Title: Homo sapiens SDCBP, Syntenin-1 (entries 1 to 241 of 1209)

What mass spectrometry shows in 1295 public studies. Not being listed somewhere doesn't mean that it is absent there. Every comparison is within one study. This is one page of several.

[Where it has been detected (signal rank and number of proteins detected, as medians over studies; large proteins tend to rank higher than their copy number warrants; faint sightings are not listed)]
- retinal pigment epithelium: rank 67 of 7100 (1 study)
- IMR-90 cells: rank 160 of 7500 (1 study)
- osteoblasts: rank 160 of 7100 (1 study)
- iris: rank 120 of 2800 (1 study)
- gingival fibroblasts (Homo sapiens with Human alphaherpesvirus 1): rank 220 of 5200 (1 study)
- HGEK-16 gingival keratinocytes (Homo sapiens with Aggregatibacter actinomycetemcomitans): rank 240 of 3300 (1 study)
- EA.hy926 cells: rank 400 of 7900 (2 studies, 360 to 440)
- myospheres: rank 230 of 2500 (1 study)
- ECRF24 cells: rank 270 of 3300 (1 study)
- microglia: rank 420 of 7200 (1 study)
- HGEK-16 gingival keratinocytes: rank 280 of 3100 (1 study)
- skin-derived mast cells: rank 330 of 4100 (1 study)
- HGEK-16 gingival keratinocytes (Homo sapiens with Aggregatibacter aphrophilus): rank 300 of 3300 (1 study)
- HGEK-16 gingival keratinocytes (Homo sapiens with Aggregatibacter aphrophilus with Aggregatibacter actinomycetemcomitans): rank 310 of 3300 (1 study)
- melanoma tumor: rank 300 of 2700 (1 study)
- 451Lu cells: rank 370 of 4000 (1 study)
- tumor-associated macrophages: rank 410 of 4700 (2 studies, 380 to 430)
- 3D bone model: rank 340 of 3300 (1 study)
- semen: rank 220 of 1300 (2 studies, 140 to 300)
- circulating osteoprogenitor cells: rank 340 of 2900 (1 study)
- urine: rank 200 of 990 (12 studies, middle half 160 to 250)
- sputum: rank 260 of 1400 (4 studies, 250 to 870)
- H4 cells: rank 510 of 5100 (1 study)
- olfactory neuroepithelial cells: rank 390 of 2900 (1 study)
- brain endothelial cells: rank 680 of 8500 (1 study)
- kidney endothelial cells: rank 680 of 8500 (1 study)
- 92-1 cells: rank 410 of 2900 (1 study)
- WM-266-4 cells: rank 380 of 2500 (1 study)
- breast milk: rank 160 of 460 (1 study)
- SU.86.86 cells: rank 690 of 7900 (1 study)
- OE19 cells: rank 440 of 3200 (1 study)
- blood neutrophils: rank 460 of 3500 (10 studies, middle half 310 to 860)
- neutrophils: rank 420 of 2900 (5 studies, 250 to 1700)
- iPSC-derived macrophages: rank 530 of 4500 (4 studies, 160 to 1300)
- SCaBER cells: rank 600 of 5400 (1 study)
- BT-549 cells: rank 640 of 5900 (4 studies, 280 to 1600)
- U-87 MG cells: rank 600 of 5200 (4 studies, 78 to 1100)
- lung endothelial cells: rank 770 of 8500 (1 study)
- Tig120 fibroblasts: rank 500 of 3500 (1 study)
- SK-MEL-28 cells: rank 700 of 7000 (2 studies, 410 to 1000)
- KM12SM cells: rank 690 of 6700 (1 study)
- SGBS preadipocytes: rank 430 of 2600 (1 study)
- COR-L24 cells: rank 810 of 8500 (1 study)
- pericytes: rank 740 of 6500 (1 study)
- epidermal keratinocytes: rank 430 of 2100 (2 studies, 190 to 670)
- endothelial colony forming cells: rank 860 of 8300 (1 study)
- hTERT-BJ-5ta fibroblasts: rank 460 of 2300 (1 study)
- UPMD2 cells: rank 540 of 3200 (1 study)
- A549-ACE2 cells (Homo sapiens with Severe acute respiratory syndrome-related coronavirus): rank 730 of 5700 (1 study)
- liver endothelial cells: rank 890 of 8400 (1 study)
- liver metastasis: rank 820 of 7000 (1 study)
- Flp-In 293 cells: rank 850 of 7700 (1 study)
- inner limiting membrane: rank 260 of 670 (1 study)
- 786-O cells: rank 440 of 1900 (2 studies, 370 to 510)
- cardiac endothelial cells: rank 930 of 8400 (1 study)
- vitreous humor: rank 240 of 550 (2 studies, 160 to 320)
- trophectoderm stem cells: rank 560 of 3000 (1 study)
- HMEC-1 cells: rank 590 of 3300 (1 study)
- HT-29 cells: rank 880 of 7100 (6 studies, 620 to 2800)
- bronchoalveolar lavage fluid: rank 460 of 1900 (4 studies, 240 to 590)
- monocytes (Homo sapiens with Zika virus): rank 560 of 2800 (1 study)
- iPSC-derived astrocytes: rank 870 of 6800 (4 studies, 260 to 2600)
- pancreatic ductal adenocarcinoma xenograft (Homo sapiens with Mus musculus): rank 560 of 2800 (1 study)
- pericytes (Homo sapiens with Human immunodeficiency virus 1 with Severe acute respiratory syndrome coronavirus 2): rank 860 of 6500 (1 study)
- Hs 766T cells: rank 520 of 2400 (2 studies, 490 to 560)
- intrahepatic cholangiocarcinoma cell lines: rank 560 of 2700 (1 study)
- bone marrow mesenchymal progenitor cells: rank 640 of 3500 (1 study)
- dermal fibroblasts: rank 830 of 5700 (9 studies, middle half 460 to 1200)
- sweat: rank 340 of 920 (2 studies, 330 to 340)
- K029A cells: rank 910 of 6600 (1 study)
- KM12C cells: rank 920 of 6800 (1 study)
- MelJuSo cells: rank 910 of 6700 (1 study)
- LM2 cells: rank 960 of 7400 (1 study)
- pericytes (Homo sapiens with Severe acute respiratory syndrome coronavirus 2): rank 940 of 6500 (1 study)
- Ewing sarcoma cells: rank 1000 of 7300 (1 study)
- lung microvascular endothelial cells: rank 800 of 4600 (1 study)
- Huh-7 Lunet cells: rank 620 of 2700 (1 study)
- aortic endothelial cells: rank 930 of 6100 (2 studies, 710 to 1200)
- monocyte-derived macrophages: rank 790 of 4300 (9 studies, middle half 480 to 830)
- endothelial cells: rank 790 of 4300 (1 study)
- tear fluid: rank 630 of 2700 (6 studies, 300 to 1200)
- SW1990 cells: rank 1000 of 7000 (1 study)
- blood outgrowth endothelial cells: rank 1100 of 8300 (1 study)
- skeletal muscle myotubes: rank 710 of 3400 (2 studies, 650 to 780)
- Caki-2 cells: rank 560 of 2100 (2 studies, 550 to 570)
- U251 cells: rank 910 of 5400 (3 studies, 310 to 2300)
- dentate gyrus: rank 870 of 4900 (1 study)
- saliva (microbial community with Homo sapiens): rank 460 of 1400 (1 study)
- bile duct: rank 850 of 4600 (1 study)
- HCA2 fibroblasts: rank 560 of 2000 (1 study)
- Patu-T cells: rank 670 of 2800 (1 study)
- HUVEC: rank 1000 of 6300 (6 studies, 620 to 1800)
- hepatic stellate cells: rank 1000 of 6400 (1 study)
- LPS141 cells: rank 1000 of 6600 (1 study)
- MNT-1 cells: rank 990 of 5800 (2 studies, 270 to 1700)
- amniotic fluid cells: rank 550 of 1800 (3 studies, 320 to 1200)
- patient-derived tumoroids: rank 1100 of 6600 (1 study)
- bone marrow mesenchymal stem cells: rank 870 of 4400 (2 studies, 300 to 1400)
- cultured adipocytes: rank 1000 of 6000 (1 study)
- H1944 cells: rank 690 of 2700 (1 study)
- thoracic aorta: rank 1100 of 6800 (1 study)
- coronary artery endothelial cells: rank 930 of 4700 (3 studies, 510 to 1000)
- brainstem organoids: rank 740 of 3000 (1 study)
- kidney stone: rank 270 of 400 (1 study)
- internal thoracic artery endothelial cells: rank 750 of 3000 (1 study)
- induced neurons: rank 1100 of 6700 (4 studies, 620 to 3800)
- liver sinusoidal endothelial cells: rank 1100 of 6800 (1 study)
- iPSC-derived retinal pigment epithelium: rank 1200 of 7600 (1 study)
- giant cell tumor of bone cells: rank 1200 of 7000 (1 study)
- VL-17A cells: rank 1100 of 6100 (1 study)
- HCCLM3 cells: rank 1100 of 5800 (1 study)
- iPSC-derived neurons: rank 1200 of 6800 (6 studies, 360 to 2100)
- HLE-B3 cells: rank 980 of 4600 (1 study)
- neural stem cell spheroids: rank 740 of 2600 (1 study)
- Caki-1 cells: rank 760 of 2800 (2 studies, 750 to 770)
- saliva: rank 410 of 810 (4 studies, 380 to 490)
- cholangiocytes: rank 1300 of 7500 (1 study)
- tear fluid and conjunctival cells: rank 480 of 1100 (1 study)
- proximal tubular epithelial cells: rank 1200 of 6400 (1 study)
- SUM159PT cells: rank 1100 of 5500 (5 studies, 470 to 4100)
- DAOY cells: rank 1100 of 5900 (2 studies, 930 to 1300)
- A549 cells (Homo sapiens with Severe acute respiratory syndrome coronavirus 2): rank 940 of 4100 (4 studies, 630 to 1600)
- intestinal epithelial cell monolayers: rank 1100 of 5500 (1 study)
- SK-MEL-2 cells: rank 1200 of 6600 (1 study)
- trophectoderm-like cells: rank 1400 of 8600 (1 study)
- HFF-1 cells (Homo sapiens with Human betaherpesvirus 5): rank 1100 of 5100 (1 study)
- bronchial epithelial cells (Homo sapiens with Severe acute respiratory syndrome coronavirus 2): rank 1100 of 5400 (1 study)
- OV231 cells: rank 1300 of 7200 (1 study)
- H441 cells: rank 1300 of 7600 (3 studies, 840 to 1600)
- epiretinal membrane: rank 510 of 1200 (1 study)
- SCC13 cells: rank 1000 of 4400 (1 study)
- iPSC-derived microglia: rank 1000 of 4800 (4 studies, 330 to 2900)
- HEK293A cells: rank 1000 of 4400 (1 study)
- SK-MEL-239 cells: rank 1100 of 4700 (1 study)
- foreskin fibroblasts: rank 860 of 3000 (3 studies, 210 to 2100)
- EGI-1 cells: rank 1200 of 5800 (1 study)
- HUVEC-CS cells: rank 1200 of 5900 (1 study)
- uterine fluid: rank 780 of 2400 (1 study)
- bronchial epithelial cells (Homo sapiens with Severe acute respiratory syndrome-related coronavirus): rank 1200 of 5400 (1 study)
- carotid atherosclerotic plaque: rank 870 of 3000 (2 studies, 620 to 1100)
- RCC4 cells: rank 1300 of 6300 (1 study)
- bone marrow reticulocytes: rank 660 of 1700 (1 study)
- SiHa cells (Homo sapiens with Human papillomavirus type 16): rank 1000 of 3900 (1 study)
- CHME3 cells: rank 980 of 3800 (1 study)
- HFF-1 cells: rank 1100 of 4700 (4 studies, 590 to 2100)
- H226 cells: rank 900 of 3100 (1 study)
- SUIT-2 cells: rank 760 of 2300 (2 studies, 740 to 790)
- low-grade serous ovarian cancer cells: rank 940 of 3400 (1 study)
- intracellular in epithelial cells (Pseudomonas aeruginosa with Homo sapiens): rank 1000 of 4200 (1 study)
- brain microvascular endothelial cells: rank 1100 of 4900 (5 studies, 540 to 1300)
- SNU-387 cells: rank 1300 of 6300 (2 studies, 860 to 1700)
- BEAS-2B cells: rank 1200 of 5100 (2 studies, 310 to 2000)
- THP-1 cells (Homo sapiens with Mycobacterium marinum): rank 900 of 3100 (1 study)
- iPSC-derived cardiac cells: rank 1400 of 6800 (1 study)
- umbilical vein endothelial cells: rank 1100 of 4100 (6 studies, 640 to 1500)
- brown adipocytes: rank 910 of 3100 (1 study)
- 1321N1 cells: rank 1700 of 11000 (1 study)
- coronary artery smooth muscle cells: rank 990 of 3600 (2 studies, 550 to 1400)
- articular chondrocytes: rank 1400 of 7200 (1 study)
- OECM-1 cells: rank 1400 of 6700 (1 study)
- iPSC-derived myoblasts: rank 1300 of 5700 (1 study)
- testicular peritubular cells: rank 850 of 2600 (2 studies, 660 to 1000)
- aortic smooth muscle cells: rank 1200 of 5300 (1 study)
- T24 cells: rank 1300 of 5700 (3 studies, 830 to 1500)
- heart: rank 1100 of 4200 (3 studies, 790 to 1600)
- A549 cells (Homo sapiens with Influenza A virus): rank 1400 of 7100 (4 studies, 920 to 5700)
- AC16 cells: rank 1400 of 6500 (2 studies, 1200 to 1600)
- bronchial epithelial cells: rank 1000 of 3600 (2 studies, 1000 to 1100)
- cerebrospinal fluid: rank 560 of 1000 (5 studies, 430 to 1000)
- BT40 cells: rank 1200 of 4600 (1 study)
- substantia nigra: rank 1300 of 5200 (1 study)
- Capan-2 cells: rank 860 of 2400 (3 studies, 640 to 3100)
- A549 cells: rank 1400 of 6200 (26 studies, middle half 1000 to 2500)
- ACHN cells: rank 1000 of 3400 (1 study)
- A549-ACE2 cells: rank 1300 of 5700 (3 studies, 850 to 1400)
- OMM2.5 cells: rank 1000 of 3400 (1 study)
- RKO cells: rank 1300 of 5200 (7 studies, 730 to 2400)
- differentiated neural progenitor cells: rank 1400 of 5900 (1 study)
- THP-1 macrophages: rank 1200 of 4800 (9 studies, middle half 720 to 1400)
- monocyte-derived dendritic cells: rank 830 of 2100 (1 study)
- NCI-H838 cells: rank 1000 of 3100 (1 study)
- dermal lymphatic endothelial cells: rank 1200 of 4600 (1 study)
- aortic valve: rank 1100 of 3800 (1 study)
- cardiac fibroblasts: rank 1000 of 3200 (2 studies, 920 to 1100)
- ChiPS4 cells: rank 1100 of 3900 (1 study)
- CuFi-5 cells: rank 1100 of 3700 (1 study)
- neural stem cells: rank 1700 of 8400 (2 studies, 1000 to 2300)
- Panc-1 cells: rank 1300 of 5300 (7 studies, 1000 to 3400)
- WM239A cells: rank 1600 of 7200 (1 study)
- HFF-1 cells (Homo sapiens with Monkeypox virus): rank 1000 of 3000 (1 study)
- A-498 cells: rank 1400 of 5300 (2 studies, 180 to 2500)
- THP-1 cells: rank 1200 of 4200 (18 studies, middle half 1000 to 1600)
- pancreatic stellate cells: rank 1200 of 4200 (1 study)
- monocytes: rank 1000 of 2900 (4 studies, 380 to 1300)
- bronchoalveolar lavage fluid (Homo sapiens with Severe acute respiratory syndrome coronavirus 2): rank 510 of 720 (1 study)
- MCF10A cells: rank 1300 of 4500 (10 studies, middle half 990 to 1900)
- A549-ACE2 cells (Homo sapiens with Severe acute respiratory syndrome coronavirus 2): rank 1400 of 5700 (3 studies, 780 to 1600)
- skin fibroblasts: rank 1200 of 4100 (9 studies, middle half 790 to 2100)
- brain organoids (Homo sapiens with Oropouche virus): rank 1400 of 5200 (1 study)
- HCC827 cells: rank 1300 of 4500 (2 studies, 500 to 2100)
- kidney tubular epithelial cells: rank 1800 of 9200 (1 study)
- GAMG cells: rank 1600 of 7000 (2 studies, 1100 to 2100)
- glioblastoma cells: rank 1400 of 5000 (6 studies, 1000 to 3500)
- PNT1A cells: rank 1400 of 5300 (1 study)
- telencephalic organoids: rank 1500 of 5900 (1 study)
- NT2-D1 cells: rank 1400 of 4800 (1 study)
- HPAC cells: rank 960 of 2400 (3 studies, 880 to 2200)
- sensorimotor cortex: rank 1100 of 3200 (1 study)
- interventricular septum: rank 1400 of 5400 (1 study)
- MDA-MB-231 cells: rank 1300 of 4300 (32 studies, middle half 940 to 1800)
- heart left ventricle: rank 1600 of 6800 (2 studies, 1200 to 2000)
- NT2 cells: rank 1500 of 6100 (2 studies, 1200 to 1900)
- PL45 cells: rank 980 of 2500 (1 study)
- neural progenitor cells: rank 1600 of 6500 (4 studies, 1100 to 3000)
- melanoma: rank 1700 of 7300 (3 studies, 190 to 2000)
- iPSC-derived astrocytes (Homo sapiens with JC polyomavirus): rank 1700 of 7600 (1 study)
- MOLT-16 cells: rank 1200 of 3400 (1 study)
- cartilage chondrocytes: rank 1100 of 3100 (1 study)
- SF188 cells: rank 1100 of 2800 (1 study)
- gingival epithelial cells: rank 680 of 1100 (1 study)
- MO3.13 cells: rank 900 of 2000 (3 studies, 600 to 920)
- osteosarcoma cells: rank 1700 of 7100 (1 study)
- femoral artery: rank 1200 of 3600 (1 study)
- 3D intestinal model: rank 670 of 1100 (1 study)
- MKN45 cells: rank 1000 of 2400 (1 study)
- hematopoietic stem cells: rank 1200 of 3500 (1 study)
- HSC-6 cells: rank 1200 of 3200 (1 study)
- NCI-H929 cells: rank 1900 of 8500 (1 study)
- midbrain organoids: rank 1400 of 4400 (2 studies, 970 to 1700)
- JJN-3 cells: rank 1900 of 8400 (1 study)
- HPAF-II cells: rank 1100 of 2700 (3 studies, 800 to 3400)
- astrocytes: rank 1400 of 4800 (2 studies, 1100 to 1700)
- MD55A3 cells: rank 1800 of 7700 (1 study)
- low-grade serous ovarian carcinoma cell lines: rank 1500 of 5500 (1 study)
- A673 cells: rank 1600 of 5900 (2 studies, 1500 to 1700)
- HAP1 cells: rank 1800 of 7100 (11 studies, middle half 1500 to 2500)
- 2102Ep cells: rank 1200 of 3200 (1 study)
- middle temporal gyrus: rank 1200 of 3200 (1 study)
- valve interstitial cells: rank 1800 of 7600 (1 study)
- OVCAR-8 cells: rank 1700 of 6000 (1 study)
- cultured breast cell line: rank 1800 of 6900 (1 study)